## Mus musculus Arhgdib Rho GDP-dissociation inhibitor 2 (entries 1 to 208 of 417)

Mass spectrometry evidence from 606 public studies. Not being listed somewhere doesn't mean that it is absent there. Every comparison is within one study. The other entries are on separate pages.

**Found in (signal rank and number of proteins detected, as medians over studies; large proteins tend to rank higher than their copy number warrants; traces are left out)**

Hoxb8-derived neutrophils — no. 21 of 3900 (1 study)
bone marrow neutrophils — no. 23 of 3700 (4 studies, 7 to 47)
spleen T cells — no. 23 of 3300 (1 study)
splenic marginal zone B cells — no. 32 of 4900 (1 study)
marginal zone B cells — no. 32 of 4900 (1 study)
mast cells — no. 41 of 6600 (1 study)
blood myeloid cells — no. 40 of 6000 (1 study)
monocytic MDSCs — no. 23 of 1900 (1 study)
preMegE bone marrow progenitors — no. 39 of 4200 (1 study)
spleen B cells — no. 53 of 5900 (2 studies, 41 to 65)
forearm bone — no. 57 of 6400 (1 study)
AML cells — no. 56 of 5600 (1 study)
CD4+ T cells — no. 60 of 6100 (9 studies, middle half 47 to 190)
peritoneal macrophages — no. 64 of 6800 (1 study)
bone marrow monocytes — no. 52 of 4100 (1 study)
lung neutrophils — no. 52 of 4000 (2 studies, 24 to 79)
pelvis — no. 66 of 6100 (1 study)
γδT17 cells — no. 70 of 6100 (1 study)
3T3-L1 adipocytes — no. 50 of 3000 (1 study)
bone marrow — no. 48 of 2600 (5 studies, 33 to 60)
calvaria — no. 63 of 4600 (1 study)
Hoxb8 progenitor cells — no. 70 of 4800 (1 study)
thymus — no. 92 of 7800 (3 studies, 84 to 440)
naive CD8+ T cells — no. 72 of 4700 (2 studies, 38 to 110)
lineage-negative bone marrow cells — no. 68 of 4000 (1 study)
activated splenocytes — no. 77 of 5000 (1 study)
bone marrow stromal cells — no. 31 of 800 (1 study)
LSK hematopoietic stem and progenitor cells — no. 44 of 1500 (1 study)
natural killer cells — no. 78 of 4600 (2 studies, 59 to 96)
pre-B cells — no. 64 of 3000 (2 studies, 8 to 120)
B cells — no. 91 of 6000 (3 studies, 25 to 480)
spinal cord macrophages — no. 110 of 8400 (1 study)
blood basophils — no. 73 of 3700 (1 study)
E0771 cells — no. 94 of 6000 (1 study)
bone marrow pro/pre-B cells — no. 82 of 4200 (1 study)
preosteoclasts — no. 100 of 5600 (1 study)
splenic CD4+ T cells — no. 56 of 1700 (1 study)
activated T cells — no. 67 of 2300 (1 study)
nucleus pulposus — no. 93 of 4300 (1 study)
T cells — no. 100 of 5100 (4 studies, 23 to 290)
bone marrow inflammatory monocytes — no. 120 of 6700 (1 study)
peritoneal mast cells — no. 100 of 4700 (1 study)
T-cell blasts — no. 96 of 4100 (1 study)
hematopoietic progenitor cells — no. 130 of 6600 (1 study)
myeloid-derived suppressor cells — no. 30 of 340 (1 study)
cultured microglia — no. 140 of 7000 (1 study)
cytotoxic T cells — no. 130 of 6600 (5 studies, 70 to 150)
calvarial osteoblasts — no. 120 of 4800 (1 study)
Hoxb8-derived macrophages — no. 130 of 5100 (2 studies, 120 to 130)
activated B cells — no. 160 of 7800 (2 studies, 98 to 220)
leukemia stem cells — no. 140 of 6100 (2 studies, 13 to 270)
preCFU-E bone marrow progenitors — no. 120 of 4400 (1 study)
blood progenitor cells — no. 170 of 8300 (1 study)
CD8+ T cells — no. 150 of 6500 (15 studies, middle half 110 to 260)
spleen — no. 160 of 6100 (13 studies, middle half 64 to 250)
bone marrow-derived macrophages (Mus musculus with Mycobacterium avium) — no. 96 of 2100 (1 study)
induced regulatory T cells — no. 130 of 3800 (1 study)
cortical GFP-negative cells — no. 140 of 3900 (2 studies, 74 to 210)
synovial fluid — no. 110 of 2000 (1 study)
Hoxb8-FL cells — no. 130 of 2600 (1 study)
IMG microglial cells — no. 220 of 7700 (2 studies, 220 to 230)
RAW264.7 cells (Mus musculus with Streptococcus suis) — no. 140 of 2800 (1 study)
peritoneal exudate cells — no. 180 of 4700 (1 study)
cancer-associated fibroblasts — no. 190 of 5500 (1 study)
lymph node T cells — no. 220 of 7000 (1 study)
fetal liver HSPCs — no. 160 of 3800 (1 study)
kidney abscess (Mus musculus with Staphylococcus aureus) — no. 120 of 2100 (1 study)
osteoclasts — no. 160 of 3400 (1 study)
immortalized bone marrow-derived macrophages — no. 190 of 4400 (5 studies, 180 to 560)
BV-2 cells — no. 220 of 6000 (5 studies, 160 to 540)
GT1-7 cells — no. 180 of 3700 (1 study)
microglia — no. 220 of 5600 (10 studies, middle half 210 to 260)
liver sinusoidal endothelial cells — no. 250 of 6500 (1 study)
macrophages — no. 230 of 5500 (2 studies, 83 to 380)
sublingual gland — no. 210 of 3900 (1 study)
bone marrow-derived macrophages — no. 200 of 3600 (13 studies, middle half 140 to 470)
alveolar macrophages — no. 210 of 4000 (1 study)
cochlea — no. 140 of 1300 (1 study)
cortical thymic epithelial cells — no. 210 of 2900 (1 study)
femur — no. 250 of 3700 (2 studies, 65 to 430)
lung fibroblasts — no. 350 of 7100 (1 study)
RAW264.7 cells — no. 260 of 3800 (6 studies, 110 to 470)
bone marrow myeloid cells — no. 78 of 300 (1 study)
liver endothelial cells — no. 300 of 4100 (1 study)
abscess interface (Mus musculus with Staphylococcus aureus) — no. 220 of 2200 (1 study)
naive CD4+ T cells — no. 290 of 3500 (4 studies, 46 to 1900)
Hepa 1-6 cells — no. 340 of 4500 (1 study)
mammary xenograft tumor (Homo sapiens with Mus musculus) — no. 480 of 8100 (1 study)
N9 microglia — no. 460 of 6300 (1 study)
bone marrow-derived dendritic cells — no. 310 of 2900 (2 studies, 61 to 560)
Th2 cells — no. 500 of 7200 (2 studies, 400 to 610)
J774A.1 cells — no. 460 of 5900 (1 study)
NIH-3T3 cells — no. 400 of 4300 (9 studies, middle half 330 to 570)
MutuDC cells — no. 490 of 6400 (1 study)
ear dermis — no. 270 of 2000 (1 study)
pancreatic ductal adenocarcinoma xenograft (Homo sapiens with Mus musculus) — no. 340 of 2800 (1 study)
oral lavage — no. 93 of 200 (1 study)
dorsal root ganglion macrophages — no. 280 of 1900 (1 study)
subcutaneous white adipose tissue — no. 530 of 6100 (3 studies, 440 to 760)
intestinal dendritic cells — no. 160 of 580 (1 study)
gonadal white adipocytes — no. 600 of 7600 (1 study)
forebrain — no. 600 of 7600 (1 study)
hematopoietic stem cells — no. 280 of 1500 (3 studies, 130 to 980)
Ba/F3 cells — no. 520 of 4900 (3 studies, 160 to 810)
B16 cells — no. 550 of 5600 (1 study)
CT26 cells — no. 370 of 2100 (1 study)
back skin — no. 490 of 3600 (1 study)
forepaw — no. 480 of 3500 (1 study)
BMA3.1A7 cells — no. 640 of 5500 (1 study)
MC3T3 cells — no. 190 of 480 (1 study)
subcutaneous adipose tissue — no. 680 of 6200 (2 studies, 280 to 1100)
saliva — no. 460 of 2700 (1 study)
visceral adipose tissue — no. 700 of 6300 (2 studies, 610 to 800)
immortalized macrophages — no. 550 of 3400 (2 studies, 420 to 680)
B16-F10 cells — no. 810 of 7400 (1 study)
liver-recruited macrophages — no. 680 of 4600 (1 study)
splenic red pulp macrophages — no. 800 of 6400 (1 study)
PMJ2-R cells — no. 190 of 370 (1 study)
cardiac endothelial cells — no. 490 of 2100 (1 study)
lung — no. 780 of 5400 (20 studies, middle half 510 to 1100)
pericytes — no. 780 of 5000 (1 study)
MH22a cells — no. 880 of 6300 (1 study)
bronchoalveolar lavage fluid — no. 500 of 1900 (2 studies, 290 to 710)
aortic arch — no. 480 of 1700 (1 study)
epididymal white adipose tissue — no. 870 of 4800 (5 studies, 350 to 1400)
bone marrow-derived dendritic cells (Mus musculus with Murine coronavirus) — no. 640 of 2600 (1 study)
podocytes — no. 1100 of 7400 (1 study)
diaphragm — no. 1000 of 6100 (1 study)
dendritic cells — no. 310 of 560 (1 study)
bEnd.3 cells — no. 970 of 5300 (2 studies, 940 to 1000)
gonadal adipose tissue — no. 1100 of 6400 (1 study)
blood plasma — no. 510 of 1400 (3 studies, 400 to 910)
C2C12 myoblasts — no. 560 of 1700 (1 study)
lung tumor — no. 980 of 5000 (2 studies, 470 to 1500)
kidney (Mus musculus with Mouse kidney parvovirus) — no. 640 of 2100 (1 study)
mesangial cells — no. 850 of 3500 (1 study)
Th17 cells — no. 1000 of 4600 (2 studies, 130 to 1900)
submandibular gland — no. 920 of 3900 (1 study)
peripheral nerve — no. 800 of 2900 (1 study)
left atrium — no. 1100 of 5500 (1 study)
circle of Willis — no. 980 of 4000 (1 study)
right atrium — no. 1200 of 5500 (1 study)
paw skin — no. 1300 of 6900 (2 studies, 580 to 2100)
cecum — no. 1100 of 4200 (1 study)
cecal contents (microbial community with Mus musculus) — no. 690 of 1800 (1 study)
activated CD4+ T cells — no. 1200 of 4600 (2 studies, 1100 to 1200)
tenocytes — no. 1400 of 6200 (1 study)
urine — no. 430 of 610 (3 studies, 260 to 720)
brain endothelial cells — no. 1100 of 4300 (5 studies, 260 to 1700)
sciatic nerve — no. 1300 of 5500 (6 studies, 1000 to 3900)
ileum — no. 690 of 1600 (3 studies, 510 to 1300)
skin — no. 890 of 2600 (4 studies, 450 to 2000)
embryonic fibroblasts — no. 1300 of 5300 (20 studies, middle half 850 to 1700)
colon — no. 1000 of 3400 (9 studies, middle half 750 to 1500)
neuroblastoma tumor — no. 1600 of 8200 (2 studies, 1100 to 2200)
thoracic aorta — no. 1700 of 7900 (1 study)
left ventricle — no. 1300 of 4800 (5 studies, 1300 to 3100)
inhibitory forebrain neurons — no. 1200 of 3800 (1 study)
trachea — no. 710 of 1300 (1 study)
right ventricle — no. 1400 of 4900 (3 studies, 1200 to 2000)
heart infarct border zone — no. 1100 of 2900 (1 study)
kidney — no. 1500 of 5200 (23 studies, middle half 1200 to 2100)
muscle — no. 1300 of 3500 (1 study)
striatum — no. 1600 of 5400 (6 studies, 1100 to 2300)
soleus muscle — no. 1500 of 4500 (6 studies, 970 to 2400)
cerebrospinal fluid — no. 950 of 1800 (1 study)
colon (Mus musculus with Citrobacter rodentium) — no. 1500 of 4700 (1 study)
MEF cells — no. 1600 of 5100 (1 study)
hepatocellular carcinoma tumor — no. 740 of 1100 (1 study)
heart left ventricle — no. 1500 of 4200 (5 studies, 790 to 2300)
kidney glomerulus — no. 2200 of 8800 (1 study)
muscle stem cells — no. 1800 of 5900 (2 studies, 360 to 3200)
kidney cortex — no. 980 of 1700 (2 studies, 950 to 1000)
aorta — no. 1200 of 2800 (6 studies, 470 to 2300)
cortical astrocytes — no. 1900 of 6500 (1 study)
rectus femoris muscle — no. 1300 of 2700 (1 study)
reticulocytes — no. 1100 of 2000 (1 study)
liver — no. 1800 of 5100 (78 studies, middle half 1400 to 2100)
spermatogonia — no. 2100 of 7300 (1 study)
intestine — no. 2000 of 6000 (4 studies, 830 to 3600)
astrocytes — no. 2100 of 6800 (2 studies, 1100 to 3100)
midbrain — no. 1800 of 5100 (1 study)
hypothalamus — no. 2000 of 6300 (5 studies, 1600 to 4400)
pancreas — no. 2300 of 7400 (2 studies, 2000 to 2600)
C2C12 myotubes — no. 1600 of 3700 (4 studies, 350 to 4000)
fibroblasts — no. 2400 of 7900 (1 study)
cortex — no. 2000 of 5400 (2 studies, 1600 to 2400)
heart — no. 1700 of 3900 (29 studies, middle half 990 to 2200)
pancreatic islets — no. 2400 of 7000 (4 studies, 720 to 4000)
jejunum — no. 2500 of 7600 (2 studies, 1200 to 3800)
LLC cells — no. 2100 of 5500 (1 study)
distal colon — no. 2200 of 6000 (1 study)
glomerulus — no. 2100 of 5100 (4 studies, 490 to 2900)
quadriceps muscle — no. 1600 of 3100 (3 studies, 1200 to 2200)
colon epithelial cells — no. 2500 of 6800 (3 studies, 2200 to 3500)
round spermatids — no. 2200 of 5200 (1 study)
C2C12 cells — no. 2400 of 6100 (2 studies, 2200 to 2600)
proximal colon — no. 2400 of 5900 (1 study)
brain — no. 2400 of 5900 (30 studies, middle half 1900 to 3600)
brown adipose tissue — no. 2200 of 4700 (8 studies, middle half 2000 to 2400)
small intestine — no. 2500 of 6000 (2 studies)
embryo head — no. 2800 of 7400 (1 study)
skeletal muscle — no. 2000 of 3700 (9 studies, middle half 1800 to 2200)
aortic root — no. 1600 of 2400 (1 study)
cortical neurons — no. 2500 of 6000 (3 studies, 2200 to 3200)
cardiac outflow tract — no. 2600 of 6200 (1 study)
ML-1 cells — no. 2800 of 7000 (1 study)
embryonic stem cells — no. 2700 of 6800 (5 studies, 300 to 5500)